Title: AICAR monophosphate

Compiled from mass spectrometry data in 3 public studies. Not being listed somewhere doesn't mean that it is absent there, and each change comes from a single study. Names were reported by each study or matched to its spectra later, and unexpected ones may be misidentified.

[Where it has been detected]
* pancreas (Homo sapiens)  1 study
* AML cell lines (Homo sapiens)  1 study
* blood plasma (Mus musculus)  1 study